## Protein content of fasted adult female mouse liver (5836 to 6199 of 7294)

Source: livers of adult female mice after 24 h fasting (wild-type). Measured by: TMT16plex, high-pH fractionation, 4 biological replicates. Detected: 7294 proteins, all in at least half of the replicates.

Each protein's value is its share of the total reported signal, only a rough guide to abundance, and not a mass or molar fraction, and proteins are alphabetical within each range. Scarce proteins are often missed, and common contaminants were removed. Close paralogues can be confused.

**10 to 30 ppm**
* Aasdhppt
* Aatf
* Acsl6
* Acsm2
* Adck2
* Agtr1a
* Ahr
* Alg10b
* Alpk1
* Anapc7
* Ankrd44
* Anp32b
* Antxr2
* Anxa9
* Apba3
* Apc
* Apoa2
* App
* Arhgap23
* Arhgap24
* Arhgap30
* Arhgef15
* Arhgef16
* Arid2
* Atf7ip
* Atl1
* Atp8b1
* Bag2
* Bcat2
* Bckdk
* Bet1l
* Bicd2
* Bid
* Bloc1s4
* Borcs6
* Bst2
* Bysl
* Cacfd1
* Carmil1
* Caskin2
* Casp12
* Ccdc97
* Ccndbp1
* Ccnl1
* Cd180
* Cdc26
* Cdc34
* Cdkn2c
* Cdyl
* Cebpb
* Cep43
* Cers6
* Cgrrf1
* Chchd7
* Chmp1b2
* Clns1a
* Cnnm4
* Cnot8
* Col15a1
* Cox18
* Cpsf4
* Cptp
* Crip1
* Crls1
* Ctc1
* Cuta
* Cwc27
* Cyba
* Cyhr1
* Cyp2j6
* Dcp1a
* Dctn5
* Dcun1d2
* Dcun1d4
* Ddhd1
* Ddx28
* Ddx55
* Dipk1a
* Dlg3
* Dmap1
* Dnajc22
* Dnph1
* Dnttip1
* Dvl1
* Eef1akmt1
* Efemp1
* Egfl7
* Eif2ak4
* Epcam
* Eral1
* Etv6
* Eva1a
* Ezh1/Ezh2
* Faim
* Fastkd1
* Fbln2
* Fbxl4
* Fbxo31
* Fdx2
* Fgd5
* Fhip1a
* Fibp
* Fmc1
* Fra10ac1
* Frk
* Glb1l
* Gmeb1
* Golt1a
* Gpatch8
* Grpel2
* Gucy1a1
* Gucy1a2
* H2-Q4
* H3c2/H3c1
* Hk2
* Hltf
* Hps1
* Hycc1
* Ifi27l2b
* Ifnar2
* Igf1
* Igfbp1
* Ighv1-18
* Ighv1-22
* Ighv1-47
* Igkv10-94
* Igkv13-84
* Igkv4-53
* Igkv4-61
* Igkv6-13
* Iglc2
* Imp3
* Ints15
* Irf2bp1
* Irs1
* Jak2
* Jmjd1c
* Kct2
* Kif13a
* Klb
* Limd2
* Lpin3
* Lrp5
* Lsm6
* Lztr1
* Madd
* Mafg
* Maged2
* Map3k2
* Map4k3
* Mau2
* Mcm4
* Mcrip1
* Med12
* Med16
* Mettl16
* Mettl17
* Mgat5
* Mgmt
* Mgrn1
* Micall1
* Micall2
* Morc2a
* Mpeg1
* Mre11
* Mrpl52
* Ms4a4d
* Mterf2
* Mtfp1
* Mtmr14
* Mtmr3
* Mto1
* Mustn1
* Myo1g
* N4bp2l1
* N4bp2l2
* Napsa
* Natd1
* Nck2
* Ndor1
* Ndrg3
* Ndufaf5
* Ndufaf6
* Nectin3
* Nfkbib
* Nkiras2
* Nme7
* Nob1
* Noc4l
* Nod1
* Nol10
* Nr2f6
* Nrbf2
* Nrbp2
* Nsd3
* Nsmce1
* Nsun6
* Ntan1
* Numbl
* Ogfod1
* Ormdl3
* P33monox
* P4ha2
* Parp16
* Pde4c
* Pde4d
* Pdf
* Pdgfrb
* Pdp1
* Pdss2
* Pfkfb2
* Phospho2
* Pi16
* Pigg
* Pip5k1a
* Plekha8
* Plpp6
* Pnisr
* Pold1
* Pold3
* Polr2l
* Polr3b
* Polr3f
* Pou2f1
* Ppig
* Ppp1r3b
* Ppp1r9b
* Ppp4r3b
* Prkci
* Prmt3
* Prmt7
* Pstk
* Ptprb
* Pusl1
* Pvr
* Q8C3W1 (Uncharacterized protein C1orf198 homolog)
* Qsox2
* Qtrt1
* Qtrt2
* R3hcc1l
* R3hdm2
* Rab28
* Rab29
* Rad54l2
* Rarres2
* Rasal1
* Rbfox2/Rbfox1
* Rbl2
* Rbm7
* Rbpj
* Rbx1
* Rcsd1
* Reep4
* Repin1
* Rfesd
* Rfx1
* Rhbg
* Rmnd5a
* Rnd3
* Rnf170
* Rnf181
* Rnf2
* Rnf7
* Rpl22l1
* Rrp15
* Rsl24d1
* Rsrc1
* S100a16
* Samd1
* Sap30l
* Scaf8
* Scamp4
* Selenoi
* Serinc5
* Setd2
* Setd6
* Sh3pxd2b
* Shkbp1
* Slc12a2
* Slc16a12
* Slc25a19
* Slc35b3
* Slc66a2
* Slc7a6os
* Slc9a8
* Slx9
* Smarcc1
* Smco4
* Smg5
* Smg9
* Smim7
* Smurf2
* Snrnp27
* Snupn
* Snx21
* Soat1
* Sp1
* Sparcl1
* Spata13
* Spats2
* Srxn1
* Ssbp3/Ssbp2
* Stk11
* Stradb
* Syngr2
* Synpo2
* Taf5
* Taf6l
* Taf9
* Tango6
* TCAIM
* Tenm3
* Tia1
* Timm22
* Tmem165
* Tmem168
* Tmem176b
* Tmem260
* Tmem30b
* Tmem41b
* Tmem82
* Tmem87b
* Tnfaip2
* Tom1l1
* Top1mt
* Topors
* Tor2a
* Tp53bp1
* Tprkb
* Tpst1
* Trim41
* Trmt11
* Tsc1
* Tsen54
* Tspan14
* Tubgcp4
* Txndc11
* Ubap2
* Ube2b
* Ube2e1
* Ube2j2
* Ubl3
* Ugt1a10
* Uqcr10
* Usp45
* Utp25
* Vamp5
* Vasn
* Vil1
* Vipr1
* Vrk2
* Wdfy2
* Wdr70
* Wipf2
* Wtap
* Zfc3h1
* Zfp60
* Zfp948
* Zhx1
* Zmynd11
* Znf281
* Znf706
* Znf787
* Zyg11b